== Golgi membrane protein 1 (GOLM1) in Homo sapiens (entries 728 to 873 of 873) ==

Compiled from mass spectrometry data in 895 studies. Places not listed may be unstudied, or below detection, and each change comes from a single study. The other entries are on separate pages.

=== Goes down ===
human HEK293 wild-type cells; hypoxia (1% O2, 1 week) vs normoxia (21% O2): 1.9-fold (n=3)
human HEK293T cells; MLN4924 (2 µM, 24 h) vs DMSO: 1.8-fold (n=3)
extracellular vesicles from human HEK-293T cells; TSPAN2 overexpression vs CD63 overexpression: 4.5-fold (n=3)
human HEK293T cells; MLN4924 vs DMSO in complete medium: 1.9-fold (n=4)
human HEK293T cells; MG132 vs DMSO in cysteine-free medium: 3-fold (n=4)
human Hep3B hepatoma cells with endogenous PNPLA3 (HiBiT-tagged); PNPLA3-I148M vs wild-type PNPLA3: 1.6-fold (n=8)
human Hep3B hepatoma cells with endogenous PNPLA3 (HiBiT-tagged); PNPLA3-I148M vs wild-type PNPLA3, both treated with oleic acid for 16 h: 1.6-fold (n=8)
immature hepatocytes (day 16 of differentiation) derived from human embryonic stem cells; HNF4A DNA-binding domain deletion vs wild type, at day 16: 4.5-fold (n=4)
human HFFF-TERT fibroblasts; vaccinia virus 12 h vs 18 h mock: 1.4-fold (n=3)
human HFFF-TERT fibroblasts; vaccinia virus 18 h vs 18 h mock: 1.7-fold (n=3)
human HFFF-TERT telomerase-immortalised foreskin fibroblasts; MVA infection (8 h) vs mock-infected: 2-fold (n=2)
human HFFF-TERT telomerase-immortalised foreskin fibroblasts; MVA infection (12 h) vs mock-infected: 2.5-fold (n=2)
human HFFF-TERT telomerase-immortalised foreskin fibroblasts; MVA infection with cytosine arabinoside (18 h) vs mock-infected: 2-fold (n=2)
human HMC3 microglial cells; narciclasine (24 h) vs DMSO: 1.6-fold (n=3)
human HT-1080 fibrosarcoma cells; elesclomol with CuCl2 vs vehicle (DMSO): 1.3-fold (n=3)
human HT-1080 cells; PSTK knockout vs wild type, both treated with BSO: quantified only in wild type + BSO (n=5)
human Huh7 hepatoma cells; MERS-CoV infection (24 h) vs mock: 1.5-fold (n=3)
secretome (conditioned medium) of human Huh-7 cells; 5 uM alpha-amanitin (24 h) vs DMSO control: 2-fold (n=2)
human Huh7.5 hepatoma cells transduced with lentivirus; Zika virus infection vs mock, in empty-vector control cells: 11-fold (n=4)
human Huh7.5 hepatoma cells transduced with lentivirus; dengue virus 2 infection vs mock, in empty-vector control cells: 4.6-fold (n=5)
NP-40-soluble fraction of human IMR90 lung fibroblasts; replicative senescent vs proliferative, both ATP-supplemented: 1.7-fold (n=4)
proliferative early-passage human IMR90 lung fibroblasts; Inflachromene (5 days) vs untreated: 2-fold (n=3)
human hiPSC-derived Ngn2-induced neurons vs human hiPSCs; Ngn2-induced neurons (18 days) vs hiPSCs: 3.2-fold (n=2)
H9 human embryonic stem cells differentiating into induced neurons by NGN2 induction; day 1 vs day 0 of neuronal differentiation: 2-fold (n=2)
H9 human embryonic stem cells differentiating into induced neurons by NGN2 induction; day 2 vs day 0 of neuronal differentiation: 2.5-fold (n=2)
H9 human embryonic stem cells differentiating into induced neurons by NGN2 induction; day 4 vs day 0 of neuronal differentiation: 3.6-fold (n=2)
H9 human embryonic stem cells differentiating into induced neurons by NGN2 induction; day 6 vs day 0 of neuronal differentiation: 4.2-fold (n=2); this study has 3 more such comparisons
human iPSC-derived NGN2-induced glial-free excitatory neurons (igNeurons) differentiated from iPSCs; 9 days of differentiation vs undifferentiated iPSCs: 1.9-fold (n=3)
human iPSC-derived NGN2-induced glial-free excitatory neurons (igNeurons) differentiated from iPSCs; day 40 neurons vs undifferentiated iPSCs: 1.6-fold (n=3)
human iPSC-derived cells carrying doxycycline-inducible NGN2, cultured feeder-free; day 7 of neuronal induction vs undifferentiated iPSCs: 2.1-fold (n=3)
human iPSC-derived cells carrying doxycycline-inducible NGN2, cultured feeder-free; day 14 of neuronal induction vs undifferentiated iPSCs: 2.5-fold (n=3)
human iPSC-derived cardiomyocytes; day 60 vs day 5 of maturation, cTnC D65A mutant: quantified only in D65A day 5 (n=3)
human iPSC-derived endothelial cells vs human induced pluripotent stem cells; iPSC-derived endothelial cells (day 21) vs undifferentiated iPSCs: 2.2-fold (n=3)
human induced pluripotent stem cells differentiated into keratinocytes in culture; passage 0 vs day 17 of differentiation: 5.3-fold (n=5)
human KOLF2.1J iPSCs differentiated into neurons in culture; day 3 of neuronal differentiation vs undifferentiated iPSCs: 3.2-fold (n=5)
human KOLF2.1J iPSCs differentiated into neurons in culture; day 7 of neuronal differentiation vs undifferentiated iPSCs: 3.1-fold (n=5)
human KOLF2.1J iPSCs differentiated into neurons in culture; day 10 of neuronal differentiation vs undifferentiated iPSCs: 2.5-fold (n=5)
human KOLF2.1J iPSCs differentiated into neurons in culture; day 14 of neuronal differentiation vs undifferentiated iPSCs: 2.4-fold (n=5); this study has 2 more such comparisons
human Ff-I01 iPSCs differentiated into hepatocyte-like cells in 2D culture; day 4 of differentiation vs day 0 iPSCs: 1.8-fold (n=2)
human Jurkat T cells; activation for 6 h vs unstimulated: 1.7-fold (n=3)
iPSC-derived kidney organoids at day 20 of differentiation; hypoxia (1% O2, 48 h) vs normoxia at day 20: 1.6-fold (n=4)
kidney organoids differentiated from human induced pluripotent stem cells; day 34 vs day 22 of differentiation: 2.2-fold (n=3)
immortalized human KM155C25 skeletal muscle satellite cells; differentiation day 1 (24 h) vs proliferating myoblasts (day -1): 1.6-fold (n=3)
immortalized human KM155C25 skeletal muscle satellite cells; differentiation day 2 (48 h) vs proliferating myoblasts (day -1): 1.4-fold (n=3)
immortalized human KM155C25 skeletal muscle satellite cells; differentiation day 3 (72 h) vs proliferating myoblasts (day -1): 1.7-fold (n=3)
immortalized human KM155C25 skeletal muscle satellite cells; differentiation day 4 (96 h) vs proliferating myoblasts (day -1): 1.6-fold (n=3)
fresh-frozen tumour tissue from patients with liver or bile duct cancers; hepatocellular carcinoma vs intrahepatic cholangiocarcinoma on normal liver: 2.3-fold (n=6)
formalin-fixed paraffin-embedded liver tissue from patients with hepatocellular carcinoma; lymphocyte-rich hepatocellular carcinoma vs adjacent normal tissue: 7.1-fold (n=13)
early-stage non-small cell lung cancer tumours; squamous cell carcinoma vs adenocarcinoma: 1.8-fold (n=32)
early-stage non-small cell lung cancer tumours; large cell neuroendocrine carcinoma vs adenocarcinoma: 1.4-fold (n=10)
primary non-small cell lung tumours from patients; squamous cell carcinoma vs adenocarcinoma: 2.5-fold (n=24)
human MCF-7 breast cancer cells FACS-sorted from 3D spheroids; co-culture with neural progenitor cells vs spheroids alone: 1.3-fold (n=4)
human MCF-7 breast cancer cells; 3T3-L1A-derived extracellular vesicles (2 µg/ml, 48 h) vs untreated: 2.1-fold (n=9)
human MCF7 breast cancer cells; long-term estrogen-deprived (LTED) vs parental, both serum-starved and unstimulated: 15-fold (n=3)
human MCF7 breast cancer cells; long-term estrogen-deprived (LTED) cells in their own estrogen-free medium vs parental cells in normal medium: 4-fold (n=3)
human MCF7 breast cancer cells; long-term estrogen deprivation vs parental regular medium: 3.3-fold (n=3)
serum-free culture medium of human MDA-MB-231 breast cancer cells; palbociclib (7 days) vs DMSO: 1.4-fold (n=3)
human MDA-MB-231 triple-negative breast cancer cells; TR-57 (150 nM, 48 h) vs DMSO vehicle: 1.6-fold (n=11)
human MDA-MB-435 cells; CPYPP (10 µM, 24 h) vs untreated: 2.2-fold (n=2)
human MM.1S multiple myeloma cells; YKL-06-102 (24 h) vs DMSO: 1.3-fold (n=2)
3D neural stem cell spheroids derived from human SBAD2 iPSCs by neural induction vs human SBAD2 induced pluripotent stem cells; day 21 neural stem cells vs day 0 iPSCs: 5.5-fold (n=5)
human PC3 cells; compound T (48 h) vs DMSO: 1.6-fold (n=3)
neurons differentiated from human pluripotent stem cells; fragile X syndrome vs control: 1.5-fold (n=4)
primary human hepatocytes in culture; diclofenac (6 h) vs untreated: 2.3-fold (n=3)
human RC-K8 lymphoma cell clones; ZNF217 knockout vs wild type: 1.7-fold (n=4)
human RD embryonal rhabdomyosarcoma cells; STAU1 knockdown vs control: 2.4-fold (n=3)
human RWPE-1 benign prostate epithelial cells; KSFM vs MEM culture medium in RWPE-1 cells: 1.5-fold (n=3)
in vitro differentiated human SGBS adipocytes; 10 µM TCBPS vs DMSO (8 days): 1.6-fold (n=4)
human SH-SY5Y neuroblastoma cells; differentiated vs undifferentiated, wild type: 1.7-fold (n=3)
human pluripotent stem cells differentiating into cerebral organoids; 4 days vs 0 min of differentiation: 1.5-fold (n=4)
human pluripotent stem cells differentiating into cerebral organoids; 8 days vs 0 min of differentiation: 1.4-fold (n=4)
human SW620 colorectal adenocarcinoma cells vs human SW480 colorectal adenocarcinoma cells; SW620 vs SW480 cells: 1.8-fold (n=3)
tear fluid collected on Schirmer strips from human adults; Sjögren's syndrome dry eye vs healthy subjects: 4.6-fold (n=6)
human THP-1 cells; Semliki Forest virus infection vs mock: 1.6-fold (n=4)
culture supernatant of human THP-1 cells; TNF plus cycloheximide (24 h) vs before treatment: 2.2-fold (n=4)
PMA-differentiated human THP-1 macrophages; MVA infection (4 h) vs mock-infected (4 h): 1.5-fold (n=2)
PMA-differentiated human THP-1 macrophages; MVA infection (12 h) vs mock-infected (12 h): 1.6-fold (n=2)
PMA-differentiated human THP-1 macrophages; MVA infection with cytosine arabinoside (12 h) vs mock-infected (12 h): 1.6-fold (n=2)
human U251 glioblastoma cells under continuous temozolomide treatment; temozolomide for 6 days vs untreated: 1.7-fold (n=5)
urine of adult people; CKD stage 3 vs healthy controls: 3.8-fold (n=6)
urine of adult people; CKD stage 5 vs healthy controls: 16-fold (n=6)
urine of adult people; CKD stage 5 vs CKD stage 1: 14-fold (n=9)
urine of people in living kidney transplantation; recipients 4 weeks after transplantation vs donors before transplantation: 3.3-fold (n=23)
human WI-38 fibroblast cells; aging vs control: 2.1-fold

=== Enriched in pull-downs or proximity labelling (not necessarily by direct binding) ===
streptavidin pull-downs of surface proximity-biotinylated proteins from human BLM melanoma cells; anti-PD-L1 proximity biotinylation pull-down vs IgG1 isotype control: 3.9-fold (n=3)
lysosome immunoprecipitates (LysoIP, HA-tagged) from patient-derived glioblastoma stem-like cells vs FLAG-tag control immunoprecipitates from patient-derived glioblastoma stem-like cells; HA lysosome IP vs FLAG control IP, both DMSO-treated: quantified only in HA DMSO (n=4)
lysosome immunoprecipitates (LysoIP, HA-tagged) from patient-derived glioblastoma stem-like cells vs FLAG-tag control immunoprecipitates from patient-derived glioblastoma stem-like cells; HA lysosome IP vs FLAG control IP, both mepazine-treated: quantified only in HA mepazine (n=4)
anti-Strep pull-downs from human HEK293 Flp-In T-REx cells inducibly expressing SH-tagged bait; SH-SZT2 pull-down (starved) vs SH-GFP pull-down: quantified only in SZT2 starved (n=6)
Strep-Tactin pull-downs from human HEK293 Jump-In cells expressing Strep-HA tagged bait; SLC6A8 wild-type pull-down vs GFP alone: quantified only in SLC6A8 WT (n=2)
anti-Drp1 nanotrap and GFP-Trap pull-downs from soluble lysates of human HEK293 cells; Drp1 nanotrap D63 pull-down vs GFP-Trap control: 2.3-fold (n=3)
anti-Drp1 nanotrap and GFP-Trap pull-downs from soluble lysates of human HEK293 cells; Drp1 nanotrap D7 pull-down vs GFP-Trap control: 2-fold (n=3)
streptavidin pull-downs of miniTurbo proximity labelling in human Flp-In T-REx 293 cells; RIPK2-miniTurbo pull-down vs GFP-miniTurbo, both DMSO: 2.1-fold (n=3)
GlcNAz click-chemistry pull-downs from human HEK293T cells; GlcNAz labeling vs no GlcNAz: 10-fold (n=3)
Virotrap anti-FLAG pull-downs of particles from human HEK293T cells; NTR proteoform bait vs eDHFR control bait: 2.1-fold (n=3)
lysosome immunoprecipitations from human 293T cells expressing tagged TMEM192; TMEM192-3xHA vs TMEM192-2xFLAG IP, in parental cells: 8.4-fold (n=4)
lysosome immunoprecipitations from human 293T cells expressing tagged TMEM192; TMEM192-3xHA vs TMEM192-2xFLAG IP, in TECPR2 mutant cells: 3.2-fold (n=4)
culture medium of human 293T cells; biotinylated glycoproteins vs non-biotinylated background, parental cells: 580-fold (n=4)
culture medium of human 293T cells; biotinylated glycoproteins vs non-biotinylated background, TECPR2 mutant cells: 450-fold (n=4)
Virotrap particle anti-FLAG pull-downs from human HEK293T cells; PXN full-length pull-down vs eDHFR control: 3.7-fold (n=3)
Virotrap particle anti-FLAG pull-downs from human HEK293T cells; PXN N-terminal proteoform pull-down vs eDHFR control: 4.2-fold (n=3)
Af1521 macrodomain pull-downs from human HEK293T cells expressing YFP-PARP14 vs empty control-bead pull-downs from human HEK293T cells expressing YFP-PARP14; Af1521 beads vs empty beads, with wild-type PARP14 expressed: quantified only in WT Af1521 (n=5, technical repeats)
anti-FLAG pull-downs from human HEK293T cells co-expressing PLD3 and FICD; PLD3-FLAG pull-down vs untagged PLD3 control: quantified only in PLD3-FLAG bait (n=3)
streptavidin pull-downs of newly synthesized extracellular matrix proteins from human NCI-H358 lung carcinoma cells grown in decellularized rat lung scaffolds; Ac4GalNAz-labelled pull-down vs vehicle (DMSO) pull-down: 16-fold (n=3)
anti-GFP pull-downs from human U2OS cells; GFP-FAM134B pull-down vs GFP alone: quantified only in FAM134B DMSO (n=3)

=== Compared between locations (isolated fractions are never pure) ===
Homo sapiens A549 cells; late vs early endosomes, infected without amphotericin B: 1.7-fold lower (n=3)
Homo sapiens blood plasma; extracellular vesicles vs neat plasma: 6.4-fold lower (n=2, technical repeats)
archival FFPE triple-negative breast cancer tissue, laser-microdissected cellular neighborhoods; immune-enriched vs tumor-enriched cellular neighborhood: 1.7-fold lower (n=4)
Homo sapiens culture medium; CAF secretome vs colorectal cancer cell secretome: 1.9-fold lower (n=9)
Homo sapiens cerebrospinal fluid; extracellular vesicles vs input CSF: 7-fold lower (n=2, technical repeats)
Homo sapiens; embryonic stem cells vs foreskin fibroblasts: quantified only in hESCs (n=3)
laser-microdissected epithelial cells from human fallopian tube lesions and high-grade serous carcinoma; FOXJ1-positive vs FOXJ1-negative epithelium: 2.9-fold higher (n=25)
Homo sapiens; fibroblasts vs iPSCs: 2-fold lower (n=3)
Homo sapiens; foreskin fibroblasts vs H9 embryonic stem cells: 2.1-fold lower (n=3)
Homo sapiens; foreskin fibroblasts vs HS980 embryonic stem cells: 1.7-fold lower (n=3)
Homo sapiens; tumor cell regions vs cancer-associated fibroblast regions: quantified only in Tumor cells (n=3)
human HEK293T cells expressing cleavable epitope-tagged REEP5; microsomes vs cell lysate: 3.1-fold higher (n=3)
human HEK293T cells expressing cleavable epitope-tagged SEC61b; microsomes vs cell lysate: 2.8-fold higher (n=3)
Homo sapiens; hepatic stellate cells vs hepatocytes: 4.8-fold higher (n=3)
Homo sapiens; HepG2 cells vs PH5CH hepatocytes: quantified only in PH5CH (n=3)
Homo sapiens; HLE cells vs PH5CH hepatocytes: 4.5-fold lower (n=3)
Homo sapiens; HT-29 cells vs iPSCs: 1.4-fold lower (n=3)
Homo sapiens; hiPS cells vs HEK293 cells, both carrying inducible KRAB-dCas9: 6.2-fold higher (n=3)
Homo sapiens iPSC-derived cortical neurons; neurites vs somata, wild-type ZNF804A: 1.8-fold lower (n=5)
sorted cells of the IDH1-mutant astrocytoma-derived line LGG275 after growth factor withdrawal; CD44-negative GLAST-negative oligodendrocyte-like cells vs CD44-positive GLAST-positive astrocyte-like cells: 1.5-fold lower (n=3)
Homo sapiens; liver sinusoidal endothelial cells vs hepatocytes: 3.6-fold higher (n=3)
extracellular vesicles from human MDA-MB-231 breast cancer cells; MoVes vs small EVs: 2.5-fold higher (n=3)
Homo sapiens; ductal organoids vs exocrine tissue: 3.4-fold higher (n=2)
Homo sapiens; stroma vs tumor epithelium: 8.8-fold lower (n=15)
Homo sapiens; skull vs pelvis: 2.4-fold higher (n=15)

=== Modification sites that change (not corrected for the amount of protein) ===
S187 phosphorylation (Q8NBJ4): human MCF7 breast cancer cells; tamoxifen-resistant (TAMR) vs parental, both serum-starved and unstimulated: 16-fold higher (n=3)
S187 phosphorylation (Q8NBJ4): human pluripotent stem cells differentiating into cerebral organoids; 1 day vs 0 min of differentiation: 1.4-fold lower (n=4)
S187 phosphorylation (Q8NBJ4): human pluripotent stem cells differentiating into cerebral organoids; 4 days vs 0 min of differentiation: 7.3-fold lower (n=4)
S187 phosphorylation (Q8NBJ4): human pluripotent stem cells differentiating into cerebral organoids; 8 days vs 0 min of differentiation: 7.6-fold lower (n=4)
S191 phosphorylation (Q8NBJ4): human foreskin fibroblast HFF-1 cells; monkeypox virus infection (24 h) vs mock: 1.6-fold higher (n=5)
S191 phosphorylation (Q8NBJ4): human RPE-1 retinal pigment epithelial cells; kinase-dead DYRK1A(K188R)-SFB vs wild-type DYRK1A-SFB overexpression: 1.6-fold higher (n=4)
S191 phosphorylation (Q8NBJ4): human pluripotent stem cells differentiating into cerebral organoids; 4 days vs 0 min of differentiation: 3.6-fold lower (n=4)
S191 phosphorylation (Q8NBJ4): human pluripotent stem cells differentiating into cerebral organoids; 8 days vs 0 min of differentiation: 3.5-fold lower (n=4)
S309 phosphorylation (Q8NBJ4): human U251 glioblastoma cells; 10 µM L41 (72 h) vs untreated: 1.7-fold lower (n=4)
S360 phosphorylation (Q8NBJ4): human retinal pigment epithelial cells; okadaic acid vs untreated: 1.5-fold lower (n=3)
S360 phosphorylation (Q8NBJ4): human pluripotent stem cells differentiating into cerebral organoids; 4 days vs 0 min of differentiation: 1.7-fold lower (n=4)
S360 phosphorylation (Q8NBJ4): human pluripotent stem cells differentiating into cerebral organoids; 8 days vs 0 min of differentiation: 1.6-fold lower (n=4)
T255 phosphorylation (Q8NBJ4): human retinal pigment epithelial cells; okadaic acid vs untreated: 1.5-fold lower (n=3)
T255 phosphorylation (Q8NBJ4): human RPE1 epithelial cells; DYRK1B-SFB overexpression (doxycycline, 36 h) vs DYRK1B control line: 1.7-fold lower (n=2)
T255 phosphorylation (Q8NBJ4): human RPE-1 retinal pigment epithelial cells; kinase-dead DYRK1A(K188R)-SFB vs wild-type DYRK1A-SFB overexpression: 1.5-fold higher (n=4)
T255 phosphorylation (Q8NBJ4): human pluripotent stem cells differentiating into cerebral organoids; 8 days vs 0 min of differentiation: 1.7-fold lower (n=4)
Y351 phosphorylation (Q8NBJ4): human retinal pigment epithelial cells; okadaic acid vs untreated: 1.5-fold lower (n=3)